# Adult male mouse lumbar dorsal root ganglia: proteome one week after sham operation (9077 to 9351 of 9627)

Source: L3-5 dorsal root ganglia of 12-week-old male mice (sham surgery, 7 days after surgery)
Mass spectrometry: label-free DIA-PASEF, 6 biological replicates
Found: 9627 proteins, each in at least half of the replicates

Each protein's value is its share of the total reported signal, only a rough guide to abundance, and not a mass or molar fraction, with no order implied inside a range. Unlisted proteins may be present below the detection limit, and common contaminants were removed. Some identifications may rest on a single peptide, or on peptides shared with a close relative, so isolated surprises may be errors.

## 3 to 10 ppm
Amotl2 – Angiomotin-like protein 2
Aph1b – Gamma-secretase subunit APH-1B
B4galt3 – Beta-1,4-galactosyltransferase 3
Cbln1/Cbln2 – Cerebellin-1
Ccdc80 – Coiled-coil domain-containing protein 80
Ccnc – Cyclin-C
Cdk5r2 – Cyclin-dependent kinase 5 activator 2
Cdyl2 – Chromodomain Y-like protein 2
Cep20 – Centrosomal protein 20
Ces2e – Pyrethroid hydrolase Ces2e
Cntnap4 – Contactin-associated protein-like 4
Col11a2 – Collagen alpha-2(XI) chain
Crebrf – CREB3 regulatory factor
Ddr2 – Discoidin domain-containing receptor 2
Dnph1 – 5-hydroxymethyl-dUMP N-hydrolase
Dxo – Decapping and exoribonuclease protein
Eif4ebp2 – Eukaryotic translation initiation factor 4E-binding protein 2
Fam20c – Extracellular serine/threonine protein kinase FAM20C
Fam219b – Protein FAM219B
Fam221a – Protein FAM221A
Fblim1 – Filamin-binding LIM protein 1
Fbxl19 – F-box/LRR-repeat protein 19
Fbxo33 – F-box only protein 33
Foxd3 – Forkhead box protein D3
Foxp1 – Forkhead box protein P1
Gabra3 – Gamma-aminobutyric acid receptor subunit alpha-3
Gpnmb – Transmembrane glycoprotein NMB
Gpr149 – Probable G-protein coupled receptor 149
Gprin1 – G protein-regulated inducer of neurite outgrowth 1
Grik4 – Glutamate receptor ionotropic, kainate 4
Gtpbp10 – GTP-binding protein 10
Haus1 – HAUS augmin-like complex subunit 1
Hsd11b1 – 11-beta-hydroxysteroid dehydrogenase 1
Ift20 – Intraflagellar transport protein 20 homolog
Itgbl1 – Integrin beta-like protein 1
Jade2 – E3 ubiquitin-protein ligase Jade-2
Jmjd1c – Probable JmjC domain-containing histone demethylation protein 2C
Kcna4 – Potassium voltage-gated channel subfamily A member 4
Kdm8 – Bifunctional peptidase and arginyl-hydroxylase JMJD5
Kel – Kell blood group glycoprotein homolog
Kera – Keratocan
Ldlrad3 – Low-density lipoprotein receptor class A domain-containing protein 3
Lmtk2 – Serine/threonine-protein kinase LMTK2
Lpxn – Leupaxin
Lrrc28 – Leucine-rich repeat-containing protein 28
Lrrc75b – Leucine-rich repeat-containing protein 75B
Ly6c2 – Lymphocyte antigen 6C2
Ly75 – Lymphocyte antigen 75
Lyrm2 – LYR motif-containing protein 2
Map3k10 – Mitogen-activated protein kinase kinase kinase 10
Mecom/Prdm16 – Histone-lysine N-methyltransferase MECOM
Med13l – Mediator of RNA polymerase II transcription subunit 13-like
Mfsd14a – Hippocampus abundant transcript 1 protein
Mmrn1 – Multimerin-1
Myom3 – Myomesin-3
Nphp4 – Nephrocystin-4
Nthl1 – Endonuclease III-like protein 1
Nup42 – Nucleoporin NUP42
Orai1 – Calcium release-activated calcium channel protein 1
Otud5 – OTU domain-containing protein 5
Paip2b – Polyadenylate-binding protein-interacting protein 2B
Pard6g – Partitioning defective 6 homolog gamma
Pcdha10/Pcdha4/Pcdha7 – Protocadherin alpha-10
Pcgf1 – Polycomb group RING finger protein 1
Peli1 – E3 ubiquitin-protein ligase pellino homolog 1
Phf21a – PHD finger protein 21A
Pigh – Phosphatidylinositol N-acetylglucosaminyltransferase subunit H
Pitpnm3 – Membrane-associated phosphatidylinositol transfer protein 3
Pola2 – DNA polymerase alpha subunit B
Ppp1r16a – Protein phosphatase 1 regulatory subunit 16A
Prokr1 – Prokineticin receptor 1
Prss35 – Inactive serine protease 35
Pxdc1 – PX domain-containing protein 1
Rab20 – Ras-related protein Rab-20
Rab40c – Ras-related protein Rab-40C
Rad51d – DNA repair protein RAD51 homolog 4
Rflnb – Refilin-B
Rfx5 – DNA-binding protein Rfx5
Rgs17 – Regulator of G-protein signaling 17
Rrp36 – Ribosomal RNA processing protein 36 homolog
Sbk1 – Serine/threonine-protein kinase SBK1
Scmh1 – Polycomb protein SCMH1
Sh2d3c – SH2 domain-containing protein 3C
Sh3gl3 – Endophilin-A3
Shc3 – SHC-transforming protein 3
Slc45a3 – Solute carrier family 45 member 3
Slc8a1 – Sodium/calcium exchanger 1
Slitrk3 – SLIT and NTRK-like protein 3
Spp2 – Secreted phosphoprotein 24
Svop – Synaptic vesicle 2-related protein
Tasp1 – Threonine aspartase 1
Tctn2 – Tectonic-2
Tec – Tyrosine-protein kinase Tec
Tmem132a – Transmembrane protein 132A
TMEM229B – Transmembrane protein 229B
Tmem72 – Transmembrane protein 72
Tpbg – Trophoblast glycoprotein
Tshz3 – Teashirt homolog 3
Tusc1 – Tumor suppressor candidate gene 1 protein homolog
Tyro3 – Tyrosine-protein kinase receptor TYRO3
Uimc1 – BRCA1-A complex subunit RAP80
Unkl – Putative E3 ubiquitin-protein ligase UNKL
Xkr7 – XK-related protein 7
Ydjc – Carbohydrate deacetylase
Yjefn3 – YjeF N-terminal domain-containing protein 3
Zap70 – Tyrosine-protein kinase ZAP-70
Zfp26/Zfp28/Zfp39/… – Zinc finger protein 26
Zfp28/Zfp30/Zfp82/… – Zinc finger protein 28
Znf609 – Zinc finger protein 609
Znf668 – Zinc finger protein 668

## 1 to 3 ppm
Adamts16 – A disintegrin and metalloproteinase with thrombospondin motifs 16
Adrb2 – Beta-2 adrenergic receptor
Agtr1a – Type-1 angiotensin II receptor A
Aifm3 – Apoptosis-inducing factor 3
Alkbh7 – Alpha-ketoglutarate-dependent dioxygenase alkB homolog 7, mitochondrial
Alox15 – Polyunsaturated fatty acid lipoxygenase ALOX15
Ap5s1 – AP-5 complex subunit sigma-1
Arl4a – ADP-ribosylation factor-like protein 4A
Armc5 – Armadillo repeat-containing protein 5
Asxl2 – Putative Polycomb group protein ASXL2
Atrip – ATR-interacting protein
Bcor – BCL-6 corepressor
Bmper – BMP-binding endothelial regulator protein
Cacna1h – Voltage-dependent T-type calcium channel subunit alpha-1H
Cartpt – Cocaine- and amphetamine-regulated transcript protein
Castor1/Castor2 – Cytosolic arginine sensor for mTORC1 subunit 1
Ccsap – Centriole, cilia and spindle-associated protein
Cdk18 – Cyclin-dependent kinase 18
Ceacam2 – Cell adhesion molecule CEACAM2
Celsr1 – Cadherin EGF LAG seven-pass G-type receptor 1
Cep63 – Centrosomal protein of 63 kDa
Cldn22 – Claudin-22
Cmtm7 – CKLF-like MARVEL transmembrane domain-containing protein 7
COA4 – Cytochrome c oxidase assembly factor 4 homolog, mitochondrial
Cspg5 – Chondroitin sulfate proteoglycan 5
Ctns – Cystinosin
Ctsk – Cathepsin K
Cx3cl1 – Fractalkine
Dalrd3 – DALR anticodon-binding domain-containing protein 3
Dbndd1 – Dysbindin domain-containing protein 1
E2f3 – Transcription factor E2F3
Eaf1 – ELL-associated factor 1
Elf1 – ETS-related transcription factor Elf-1
Eps8l1 – Epidermal growth factor receptor kinase substrate 8-like protein 1
Esr1 – Estrogen receptor
Fas – Tumor necrosis factor receptor superfamily member 6
Fastkd1 – FAST kinase domain-containing protein 1, mitochondrial
Fat3 – Protocadherin Fat 3
Fgl1 – Fibrinogen-like protein 1
Folr1 – Folate receptor alpha
Foxred2 – FAD-dependent oxidoreductase domain-containing protein 2
Frmpd1 – FERM and PDZ domain-containing protein 1
Gabrg1/Gabrg2 – Gamma-aminobutyric acid receptor subunit gamma-1
Glmp – Glycosylated lysosomal membrane protein
Glyat – Glycine N-acyltransferase
Gng7 – Guanine nucleotide-binding protein G(I)/G(S)/G(O) subunit gamma-7
Grin3b – Glutamate receptor ionotropic, NMDA 3B
Gstm6 – Glutathione S-transferase Mu 6
Hcn3 – Potassium/sodium hyperpolarization-activated cyclic nucleotide-gated channel 3
Hemk1 – MTRF1L release factor glutamine methyltransferase
Hic1 – Hypermethylated in cancer 1 protein
Hoxd8 – Homeobox protein Hox-D8
Hpgds – Hematopoietic prostaglandin D synthase
Hrh1 – Histamine H1 receptor
Hsd17b13 – 17-beta-hydroxysteroid dehydrogenase 13
Igfbp3 – Insulin-like growth factor-binding protein 3
Il34 – Interleukin-34
Ing1 – Inhibitor of growth protein 1
Irf5 – Interferon regulatory factor 5
Isoc2b – Isochorismatase domain-containing protein 2B
Itga11 – Integrin alpha-11
Itpripl2 – Inositol 1,4,5-trisphosphate receptor-interacting protein-like 2
Kat6b/Kat7/Kat8 – Histone acetyltransferase KAT6B
Kcna3 – Potassium voltage-gated channel subfamily A member 3
Kcnip4 – Kv channel-interacting protein 4
Kctd1/Kctd21 – BTB/POZ domain-containing protein KCTD1
Klhdc3 – Kelch domain-containing protein 3
Large2 – Xylosyl- and glucuronyltransferase LARGE2
Lig4 – DNA ligase 4
Lingo1 – Leucine-rich repeat and immunoglobulin-like domain-containing nogo receptor-interacting protein 1
Lrfn4 – Leucine-rich repeat and fibronectin type-III domain-containing protein 4
Lrp5 – Low-density lipoprotein receptor-related protein 5
Masp1 – Mannan-binding lectin serine protease 1
Mdga1 – MAM domain-containing glycosylphosphatidylinositol anchor protein 1
Med31 – Mediator of RNA polymerase II transcription subunit 31
Meox2 – Homeobox protein MOX-2
Mfsd14b – Hippocampus abundant transcript-like protein 1
Mindy4 – Probable ubiquitin carboxyl-terminal hydrolase MINDY-4
Mlxip – MLX-interacting protein
Mog – Myelin-oligodendrocyte glycoprotein
Msl3 – MSL complex subunit 3
Mt1 – Metallothionein-1
Mt2 – Metallothionein-2
Mterf3 – Transcription termination factor 3, mitochondrial
Myo15a – Unconventional myosin-XV
Myzap – Myocardial zonula adherens protein
Naf1 – H/ACA ribonucleoprotein complex non-core subunit NAF1
Nalcn – Sodium leak channel NALCN
Ncoa6 – Nuclear receptor coactivator 6
Necab3 – N-terminal EF-hand calcium-binding protein 3
Nepro – Nucleolus and neural progenitor protein
Nfkbie – NF-kappa-B inhibitor epsilon
Ngb – Neuroglobin
Nhlrc1 – E3 ubiquitin-protein ligase NHLRC1
Nmb – Neuromedin-B
Nme4 – Nucleoside diphosphate kinase, mitochondrial
Npy1r – Neuropeptide Y receptor type 1
Nr4a1 – Nuclear receptor subfamily 4 group A member 1
Nudt6 – Nucleoside diphosphate-linked moiety X motif 6
Ofd1 – Centriole and centriolar satellite protein OFD1
Ogfod2 – 2-oxoglutarate and iron-dependent oxygenase domain-containing protein 2
Ogg1 – N-glycosylase/DNA lyase
Pard6b – Partitioning defective 6 homolog beta
Patz1 – POZ (BTB) and AT hook-containing zinc finger 1
Pcdh19 – Protocadherin-19
Pdcd7 – Programmed cell death protein 7
Pde8b – High affinity cAMP-specific and IBMX-insensitive 3',5'-cyclic phosphodiesterase 8B
Pear1 – Platelet endothelial aggregation receptor 1
Plac9 – Placenta-specific protein 9
Plekhg6 – Pleckstrin homology domain-containing family G member 6
Plekhm1 – Pleckstrin homology domain-containing family M member 1
Ppm1d – Protein phosphatase 1D
Ppp1r16b – Protein phosphatase 1 regulatory inhibitor subunit 16B
Ppp1r17 – Protein phosphatase 1 regulatory subunit 17
Prag1 – Inactive tyrosine-protein kinase PRAG1
Prim1 – DNA primase small subunit
Prkn – E3 ubiquitin-protein ligase parkin
Prss23 – Serine protease 23
Ptpro – Receptor-type tyrosine-protein phosphatase O
Qser1 – Glutamine and serine-rich protein 1
Rasgrp2 – RAS guanyl-releasing protein 2
Rgmb – Repulsive guidance molecule B
Rnft2 – RING finger and transmembrane domain-containing protein 2
Rsrc1 – Serine/Arginine-related protein 53
Rsrp1 – Arginine/serine-rich protein 1
Samd7 – Sterile alpha motif domain-containing protein 7
Sema3g – Semaphorin-3G
Senp2 – Sentrin-specific protease 2
Sergef – Secretion-regulating guanine nucleotide exchange factor
She – SH2 domain-containing adapter protein E
Sigirr – Single Ig IL-1-related receptor
Slc10a7 – Sodium/bile acid cotransporter 7
Slc22a6 – Solute carrier family 22 member 6
Slc45a4 – Solute carrier family 45 member 4
Slc52a3 – Solute carrier family 52, riboflavin transporter, member 3
Slit3 – Slit homolog 3 protein
Smpx – Small muscular protein
Socs2 – Suppressor of cytokine signaling 2
Sox5/Sox6 – Transcription factor SOX-5
Spata5l1
Spata6 – Spermatogenesis-associated protein 6
St6galnac4 – Alpha-N-acetyl-neuraminyl-2,3-beta-galactosyl-1,3-N-acetyl-galactosaminide alpha-2,6-sialyltransferase
Sugct – Succinyl-CoA:glutarate CoA-transferase
Sulf1 – Extracellular sulfatase Sulf-1
Sypl2 – Synaptophysin-like protein 2
Taf8 – Transcription initiation factor TFIID subunit 8
Tbc1d25 – TBC1 domain family member 25
Tek – Angiopoietin-1 receptor
Tex30 – Testis-expressed protein 30
Tgfb3 – Transforming growth factor beta-3 proprotein
Thap4 – Peroxynitrite isomerase THAP4
Themis2 – Protein THEMIS2
Tmem131l – Transmembrane protein 131-like
Trcg1 – Taste receptor cell protein 1
Trim27 – Zinc finger protein RFP
Trim34a – E3 ubiquitin-protein ligase TRIM34A
Tshz2 – Teashirt homolog 2
Ttf1 – Transcription termination factor 1
Tut4 – Terminal uridylyltransferase 4
Ubn2 – Ubinuclein-2
Unc13b – Protein unc-13 homolog B
Vasn – Vasorin
Vegfc – Vascular endothelial growth factor C
Wnk4 – Serine/threonine-protein kinase WNK4
Znf516 – Zinc finger protein 516